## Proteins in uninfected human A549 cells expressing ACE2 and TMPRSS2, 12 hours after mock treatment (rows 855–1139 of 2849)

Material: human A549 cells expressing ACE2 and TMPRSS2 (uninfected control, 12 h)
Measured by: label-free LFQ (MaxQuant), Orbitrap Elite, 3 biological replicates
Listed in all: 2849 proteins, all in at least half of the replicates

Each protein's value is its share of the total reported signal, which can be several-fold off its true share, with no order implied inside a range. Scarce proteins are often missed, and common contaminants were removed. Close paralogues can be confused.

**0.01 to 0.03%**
ACIN1 Apoptotic chromatin condensation inducer in the nucleus [Q9UKV3]
ACOT9 Acyl-coenzyme A thioesterase 9, mitochondrial [Q9Y305]
AK1 Adenylate kinase isoenzyme 1 [P00568]
ALDOC Fructose-bisphosphate aldolase C [P09972]
ANP32E Acidic leucine-rich nuclear phosphoprotein 32 family member E [Q9BTT0]
AP2A1 AP-2 complex subunit alpha-1 [O95782]
APEH Acylamino-acid-releasing enzyme [P13798]
API5 Apoptosis inhibitor 5 [Q9BZZ5]
ARF4 ADP-ribosylation factor 4 [P18085]
ARL3 ADP-ribosylation factor-like protein 3 [P36405]
ARPC2 Actin-related protein 2/3 complex subunit 2 [O15144]
ARPC5 Actin-related protein 2/3 complex subunit 5 [O15511]
ATL3 Atlastin-3 [Q6DD88]
ATP5F1C ATP synthase F(1) complex subunit gamma, mitochondrial [P36542]
ATP5F1D ATP synthase F(1) complex subunit delta, mitochondrial [P30049]
ATP5MG ATP synthase F(0) complex subunit g, mitochondrial [O75964]
BAG6 Large proline-rich protein BAG6 [P46379]
BOLA2 BolA-like protein 2 [Q9H3K6]
BSG Basigin [P35613]
CA12 Carbonic anhydrase 12 [O43570]
CALD1 Caldesmon [Q05682]
CCDC47 PAT complex subunit CCDC47 [Q96A33]
CERS2 Ceramide synthase 2 [Q96G23]
CIAPIN1 Anamorsin [Q6FI81]
CLPX ATP-dependent clpX-like chaperone, mitochondrial [O76031]
COASY Bifunctional coenzyme A synthase [Q13057]
COPS5 COP9 signalosome complex subunit 5 [Q92905]
COPS6 COP9 signalosome complex subunit 6 [Q7L5N1]
CORO1B Coronin-1B [Q9BR76]
CPSF7 Cleavage and polyadenylation specificity factor subunit 7 [Q8N684]
CSDE1 Cold shock domain-containing protein E1 [O75534]
CUL1 Cullin-1 [Q13616]
DAP3 Small ribosomal subunit protein mS29 [P51398]
DARS2 Aspartate--tRNA ligase, mitochondrial [Q6PI48]
DDX18 ATP-dependent RNA helicase DDX18 [Q9NVP1]
DEK Protein DEK [P35659]
DKC1 H/ACA ribonucleoprotein complex subunit DKC1 [O60832]
DNAJA2 DnaJ homolog subfamily A member 2 [O60884]
DPM1 Dolichol-phosphate mannosyltransferase subunit 1 [O60762]
DYNC1LI1 Cytoplasmic dynein 1 light intermediate chain 1 [Q9Y6G9]
EBP 3-beta-hydroxysteroid-Delta(8),Delta(7)-isomerase [Q15125]
EDC4 Enhancer of mRNA-decapping protein 4 [Q6P2E9]
EDF1 Endothelial differentiation-related factor 1 [O60869]
EIF1AX/EIF1AY Eukaryotic translation initiation factor 1A, X-chromosomal [P47813]
EIF3J Eukaryotic translation initiation factor 3 subunit J [O75822]
EIF4B Eukaryotic translation initiation factor 4B [P23588]
ELOVL1 Very long chain fatty acid elongase 1 [Q9BW60]
ERGIC1 Endoplasmic reticulum-Golgi intermediate compartment protein 1 [Q969X5]
ESYT2 Extended synaptotagmin-2 [A0FGR8]
FADS2 Acyl-CoA 6-desaturase [O95864]
FDXR NADPH:adrenodoxin oxidoreductase, mitochondrial [P22570]
FLII Protein flightless-1 homolog [Q13045]
FUBP3 Far upstream element-binding protein 3 [Q96I24]
G3BP2 Ras GTPase-activating protein-binding protein 2 [Q9UN86]
GALK1 Galactokinase [P51570]
GNPNAT1 Glucosamine 6-phosphate N-acetyltransferase [Q96EK6]
GSS Glutathione synthetase [P48637]
GTF2I General transcription factor II-I [P78347]
H2AC1/H2AX Histone H2A type 1-A [Q96QV6]
HCFC1 Host cell factor 1 [P51610]
HEATR1 HEAT repeat-containing protein 1 [Q9H583]
HERC4 Probable E3 ubiquitin-protein ligase HERC4 [Q5GLZ8]
HNRNPUL2 Heterogeneous nuclear ribonucleoprotein U-like protein 2 [Q1KMD3]
IDI1 Isopentenyl-diphosphate Delta-isomerase 1 [Q13907]
ITGAV Integrin alpha-V [P06756]
ITGB4 Integrin beta-4 [P16144]
JPT2 Jupiter microtubule associated homolog 2 [Q9H910]
KHDRBS1 KH domain-containing, RNA-binding, signal transduction-associated protein 1 [Q07666]
KLC1 Kinesin light chain 1 [Q07866]
LACTB2 Endoribonuclease LACTB2 [Q53H82]
LAP3 Cytosol aminopeptidase [P28838]
LETM1 Mitochondrial proton/calcium exchanger protein [O95202]
LMAN1 Protein ERGIC-53 [P49257]
MANF Mesencephalic astrocyte-derived neurotrophic factor [P55145]
MAP2K2 Dual specificity mitogen-activated protein kinase kinase 2 [P36507]
NANS N-acetylneuraminate-9-phosphate synthase [Q9NR45]
NAP1L4 Nucleosome assembly protein 1-like 4 [Q99733]
NCBP1 Nuclear cap-binding protein subunit 1 [Q09161]
NDRG1 Protein NDRG1 [Q92597]
NDUFA9 NADH dehydrogenase [ubiquinone] 1 alpha subcomplex subunit 9, mitochondrial [Q16795]
NDUFB10 NADH dehydrogenase [ubiquinone] 1 beta subcomplex subunit 10 [O96000]
NDUFS2 NADH dehydrogenase [ubiquinone] iron-sulfur protein 2, mitochondrial [O75306]
NDUFV1 NADH dehydrogenase [ubiquinone] flavoprotein 1, mitochondrial [P49821]
NIP7 60S ribosome subunit biogenesis protein NIP7 homolog [Q9Y221]
NIT2 Omega-amidase NIT2 [Q9NQR4]
NOMO3/NOMO2/NOMO1 BOS complex subunit NOMO3 [P69849]
NPC2 NPC intracellular cholesterol transporter 2 [P61916]
NSDHL Sterol-4-alpha-carboxylate 3-dehydrogenase, decarboxylating [Q15738]
NSF Vesicle-fusing ATPase [P46459]
NT5C2 Cytosolic purine 5'-nucleotidase [P49902]
NUFIP2 FMR1-interacting protein NUFIP2 [Q7Z417]
NUP155 Nuclear pore complex protein Nup155 [O75694]
NUP205 Nuclear pore complex protein Nup205 [Q92621]
OAT Ornithine aminotransferase, mitochondrial [P04181]
PABPC4 Polyadenylate-binding protein 4 [Q13310]
PAK2 Serine/threonine-protein kinase PAK 2 [Q13177]
PCBD1 Pterin-4-alpha-carbinolamine dehydratase [P61457]
PDCD11 Protein RRP5 homolog [Q14690]
PDCD6 Programmed cell death protein 6 [O75340]
PDHA1 Pyruvate dehydrogenase E1 component subunit alpha, somatic form, mitochondrial [P08559]
PEPD Xaa-Pro dipeptidase [P12955]
PES1 Pescadillo homolog [O00541]
PGLS 6-phosphogluconolactonase [O95336]
PHGDH D-3-phosphoglycerate dehydrogenase [O43175]
PITPNB Phosphatidylinositol transfer protein beta isoform [P48739]
PKP3 Plakophilin-3 [Q9Y446]
PNPO Pyridoxine-5'-phosphate oxidase [Q9NVS9]
PNPT1 Polyribonucleotide nucleotidyltransferase 1, mitochondrial [Q8TCS8]
PRPS2 Ribose-phosphate pyrophosphokinase 2 [P11908]
PRRC2C Protein PRRC2C [Q9Y520]
PSMB6 Proteasome subunit beta type-6 [P28072]
PTK2 Focal adhesion kinase 1 [Q05397]
PTRH2 Peptidyl-tRNA hydrolase 2, mitochondrial [Q9Y3E5]
PUM3 Pumilio homolog 3 [Q15397]
RBM25 RNA-binding protein 25 [P49756]
RBM3 RNA-binding protein 3 [P98179]
RBM39 RNA-binding protein 39 [Q14498]
RCC2 Protein RCC2 [Q9P258]
RHOA Transforming protein RhoA [P61586]
RPA1 Replication protein A 70 kDa DNA-binding subunit [P27694]
RPLP1 Large ribosomal subunit protein P1 [P05386]
RPS26/RPS26P11 Small ribosomal subunit protein eS26 [P62854]
RPS6KA3 Ribosomal protein S6 kinase alpha-3 [P51812]
RRP12 RRP12-like protein [Q5JTH9]
RSF1 Remodeling and spacing factor 1 [Q96T23]
SAE1 SUMO-activating enzyme subunit 1 [Q9UBE0]
SAR1A Small COPII coat GTPase SAR1A [Q9NR31]
SDHA Succinate dehydrogenase [ubiquinone] flavoprotein subunit, mitochondrial [P31040]
SEC23A Protein transport protein Sec23A [Q15436]
SEC23B Protein transport protein Sec23B [Q15437]
SEC31A Protein transport protein Sec31A [O94979]
SF3A3 Splicing factor 3A subunit 3 [Q12874]
SH3BGRL3 SH3 domain-binding glutamic acid-rich-like protein 3 [Q9H299]
SLK STE20-like serine/threonine-protein kinase [Q9H2G2]
SMARCA5 SWI/SNF-related matrix-associated actin-dependent regulator of chromatin subfamily A member 5 [O60264]
SMU1 WD40 repeat-containing protein SMU1 [Q2TAY7]
SNRNP40 U5 small nuclear ribonucleoprotein 40 kDa protein [Q96DI7]
SNRPA U1 small nuclear ribonucleoprotein A [P09012]
SNRPA1 U2 small nuclear ribonucleoprotein A' [P09661]
SRC Proto-oncogene tyrosine-protein kinase Src [P12931]
SRP14 Signal recognition particle 14 kDa protein [P37108]
SRP54 Signal recognition particle subunit SRP54 [P61011]
SRP68 Signal recognition particle subunit SRP68 [Q9UHB9]
SRP72 Signal recognition particle subunit SRP72 [O76094]
SRSF3 Serine/arginine-rich splicing factor 3 [P84103]
SRXN1 Sulfiredoxin-1 [Q9BYN0]
SSR4 Translocon-associated protein subunit delta [P51571]
STAU1 Double-stranded RNA-binding protein Staufen homolog 1 [O95793]
SUGT1 Protein SGT1 homolog [Q9Y2Z0]
SUPT5H Transcription elongation factor SPT5 [O00267]
SURF4 Surfeit locus protein 4 [O15260]
THRAP3 Thyroid hormone receptor-associated protein 3 [Q9Y2W1]
TIMM50 Mitochondrial import inner membrane translocase subunit TIM50 [Q3ZCQ8]
TKFC Triokinase/FMN cyclase [Q3LXA3]
TMEM43 Transmembrane protein 43 [Q9BTV4]
TMSB4X Thymosin beta-4 [P62328]
TTLL12 Tubulin--tyrosine ligase-like protein 12 [Q14166]
TUBB8 Tubulin beta-8 chain [Q3ZCM7]
TXNDC17 Thioredoxin domain-containing protein 17 [Q9BRA2]
U2AF1/U2AF1L4 Splicing factor U2AF 35 kDa subunit [Q01081]
UBE2M NEDD8-conjugating enzyme Ubc12 [P61081]
UBR4 E3 ubiquitin-protein ligase UBR4 [Q5T4S7]
UCHL5 Ubiquitin carboxyl-terminal hydrolase isozyme L5 [Q9Y5K5]
UQCR10 Cytochrome b-c1 complex subunit 9 [Q9UDW1]
USO1 General vesicular transport factor p115 [O60763]
USP10 Ubiquitin carboxyl-terminal hydrolase 10 [Q14694]
USP9X Ubiquitin carboxyl-terminal hydrolase 9X [Q93008]
VAPA Vesicle-associated membrane protein-associated protein A [Q9P0L0]
VASP Vasodilator-stimulated phosphoprotein [P50552]
XPO7 Exportin-7 [Q9UIA9]
ZNF207 BUB3-interacting and GLEBS motif-containing protein ZNF207 [O43670]
ZNF384 Zinc finger protein 384 [Q8TF68]

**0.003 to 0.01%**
ABCC3 ATP-binding cassette sub-family C member 3 [O15438]
ACAA1 3-ketoacyl-CoA thiolase, peroxisomal [P09110]
ACOT1/ACOT2 Acyl-coenzyme A thioesterase 1 [Q86TX2]
ACOX1 Peroxisomal acyl-coenzyme A oxidase 1 [Q15067]
AGK Acylglycerol kinase, mitochondrial [Q53H12]
AP1G1 AP-1 complex subunit gamma-1 [O43747]
AP1M1 AP-1 complex subunit mu-1 [Q9BXS5]
AP3B1 AP-3 complex subunit beta-1 [O00203]
ARF6 ADP-ribosylation factor 6 [P62330]
ARPC5L Actin-related protein 2/3 complex subunit 5-like protein [Q9BPX5]
ATP6V1B2 V-type proton ATPase subunit B, brain isoform [P21281]
B4DLN1 cDNA FLJ60124, highly similar to Mitochondrial dicarboxylate carrier
BAG2 BAG family molecular chaperone regulator 2 [O95816]
CBX5 Chromobox protein homolog 5 [P45973]
CCAR1 Cell division cycle and apoptosis regulator protein 1 [Q8IX12]
CDC42 Cell division control protein 42 homolog [P60953]
CDC5L Cell division cycle 5-like protein [Q99459]
CHD4 Chromodomain-helicase-DNA-binding protein 4 [Q14839]
CLIP1 CAP-Gly domain-containing linker protein 1 [P30622]
CLPTM1 Putative lipid scramblase CLPTM1 [O96005]
COPS4 COP9 signalosome complex subunit 4 [Q9BT78]
CPNE1 Copine-1 [Q99829]
CPOX Oxygen-dependent coproporphyrinogen-III oxidase, mitochondrial [P36551]
CPSF6 Cleavage and polyadenylation specificity factor subunit 6 [Q16630]
CRK Adapter molecule crk [P46108]
CSNK2A2 Casein kinase II subunit alpha' [P19784]
CTBP2 C-terminal-binding protein 2 [P56545]
CUL4B Cullin-4B [Q13620]
DDX39A ATP-dependent RNA helicase DDX39A [O00148]
DECR1 2,4-dienoyl-CoA reductase [(3E)-enoyl-CoA-producing], mitochondrial [Q16698]
DNAJC7 DnaJ homolog subfamily C member 7 [Q99615]
DNAJC9 DnaJ homolog subfamily C member 9 [Q8WXX5]
DRG1 Developmentally-regulated GTP-binding protein 1 [Q9Y295]
DUSP3 Dual specificity protein phosphatase 3 [P51452]
DYNC1I2 Cytoplasmic dynein 1 intermediate chain 2 [Q13409]
EBNA1BP2 Probable rRNA-processing protein EBP2 [Q99848]
ECI1 Enoyl-CoA delta isomerase 1, mitochondrial [P42126]
EIF2AK2 Interferon-induced, double-stranded RNA-activated protein kinase [P19525]
ELAC2 Zinc phosphodiesterase ELAC protein 2 [Q9BQ52]
ELOC Elongin-C [Q15369]
EMC1 ER membrane protein complex subunit 1 [Q8N766]
EMG1 Ribosomal RNA small subunit methyltransferase NEP1 [Q92979]
EPB41L2 Band 4.1-like protein 2 [O43491]
ESD S-formylglutathione hydrolase [P10768]
FAF2 FAS-associated factor 2 [Q96CS3]
FAM50A Protein FAM50A [Q14320]
FAM98A Protein FAM98A [Q8NCA5]
GALNT2 Polypeptide N-acetylgalactosaminyltransferase 2 [Q10471]
GDI1 Rab GDP dissociation inhibitor alpha [P31150]
GPRC5A Retinoic acid-induced protein 3 [Q8NFJ5]
GRWD1 Glutamate-rich WD repeat-containing protein 1 [Q9BQ67]
H1-10 Histone H1.10 [Q92522]
HDAC2 Histone deacetylase 2 [Q92769]
HEXB Beta-hexosaminidase subunit beta [P07686]
IGF2BP3 Insulin-like growth factor 2 mRNA-binding protein 3 [O00425]
INA Alpha-internexin [Q16352]
ITGB5 Integrin beta-5 [P18084]
LPP Lipoma-preferred partner [Q93052]
MAT2B Methionine adenosyltransferase 2 subunit beta [Q9NZL9]
MAVS Mitochondrial antiviral-signaling protein [Q7Z434]
MPST 3-mercaptopyruvate sulfurtransferase [P25325]
MRTO4 mRNA turnover protein 4 homolog [Q9UKD2]
MSH2 DNA mismatch repair protein Msh2 [P43246]
MSH6 DNA mismatch repair protein Msh6 [P52701]
NAA10 N-alpha-acetyltransferase 10 [P41227]
NAA50 N-alpha-acetyltransferase 50 [Q9GZZ1]
NCAPG Condensin complex subunit 3 [Q9BPX3]
NCKAP1 Nck-associated protein 1 [Q9Y2A7]
NDUFA10 NADH dehydrogenase [ubiquinone] 1 alpha subcomplex subunit 10, mitochondrial [O95299]
NIPSNAP1 Protein NipSnap homolog 1 [Q9BPW8]
NNMT Nicotinamide N-methyltransferase [P40261]
NOL11 Nucleolar protein 11 [Q9H8H0]
PARP4 Protein mono-ADP-ribosyltransferase PARP4 [Q9UKK3]
PC Pyruvate carboxylase, mitochondrial [P11498]
PLS1 Plastin-1 [Q14651]
POLDIP2 Polymerase delta-interacting protein 2 [Q9Y2S7]
PPM1G Protein phosphatase 1G [O15355]
PPME1 Protein phosphatase methylesterase 1 [Q9Y570]
PPP1CB Serine/threonine-protein phosphatase PP1-beta catalytic subunit [P62140]
PPP2R2A Serine/threonine-protein phosphatase 2A 55 kDa regulatory subunit B alpha isoform [P63151]
PPP6R3 Serine/threonine-protein phosphatase 6 regulatory subunit 3 [Q5H9R7]
PRPSAP2 Phosphoribosyl pyrophosphate synthase-associated protein 2 [O60256]
PSIP1 PC4 and SFRS1-interacting protein [O75475]
PTGES2 Prostaglandin E synthase 2 [Q9H7Z7]
PTMA Prothymosin alpha [P06454]
RAD50 DNA repair protein RAD50 [Q92878]
RDX Radixin [P35241]
RFC5 Replication factor C subunit 5 [P40937]
RPL19 Large ribosomal subunit protein eL19 [P84098]
RPS15 Small ribosomal subunit protein uS19 [P62841]
RRM2 Ribonucleoside-diphosphate reductase subunit M2 [P31350]
RRP9 U3 small nucleolar RNA-interacting protein 2 [O43818]
RTN3 Reticulon-3 [O95197]
SAFB Scaffold attachment factor B1 [Q15424]
SCFD1 Sec1 family domain-containing protein 1 [Q8WVM8]
SEC13 Protein SEC13 homolog [P55735]
SEC23IP SEC23-interacting protein [Q9Y6Y8]
SEC24C Protein transport protein Sec24C [P53992]
SEPTIN11 Septin-11 [Q9NVA2]
SMS Spermine synthase [P52788]
SRSF9 Serine/arginine-rich splicing factor 9 [Q13242]
SYNGR2 Synaptogyrin-2 [O43760]
TARDBP TAR DNA-binding protein 43 [Q13148]
TBCD Tubulin-specific chaperone D [Q9BTW9]
TMEM205 Transmembrane protein 205 [Q6UW68]
TMEM33 Transmembrane protein 33 [P57088]
TNFAIP2 Tumor necrosis factor alpha-induced protein 2 [Q03169]
TPD52 Tumor protein D52 [P55327]
TRAM1 Translocating chain-associated membrane protein 1 [Q15629]
TSR1 Pre-rRNA-processing protein TSR1 homolog [Q2NL82]
UBLCP1 Ubiquitin-like domain-containing CTD phosphatase 1 [Q8WVY7]
UBTF Nucleolar transcription factor 1 [P17480]
VPS29 Vacuolar protein sorting-associated protein 29 [Q9UBQ0]